== Plasma small molecules in female Snell dwarf versus normal littermate mice (negative-mode LC-MS) ==

Plasma from fasted young adult female Snell dwarf mice was compared with plasma from their normal littermates. Snell dwarfs carry a Pit1 (Pou1f1) mutation that blocks development of pituitary cells producing growth hormone, prolactin and thyroid-stimulating hormone. As a result the mice are small, have very low IGF-1 and thyroid hormone, and live longer than normal. Reversed-phase LC-MS in negative-ion mode measured mainly fatty acids, organic acids and bile acids.

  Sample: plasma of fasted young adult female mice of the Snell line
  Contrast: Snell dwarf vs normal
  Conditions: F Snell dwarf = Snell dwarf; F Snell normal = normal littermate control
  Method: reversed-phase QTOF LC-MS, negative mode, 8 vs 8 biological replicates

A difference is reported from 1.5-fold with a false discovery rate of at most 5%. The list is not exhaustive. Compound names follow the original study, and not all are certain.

Of 47 compounds tested, 1 was higher and 1 lower in “F Snell dwarf” than in “F Snell normal”.

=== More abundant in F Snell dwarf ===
molecule,factor
Behenic acid,3.2-fold

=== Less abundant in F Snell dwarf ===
molecule,factor
S-Adenosylhomocysteine,3-fold

Behenic acid, a very-long-chain saturated fatty acid, is higher in dwarfs, while S-adenosylhomocysteine, the product of methyl-transfer reactions, is lower.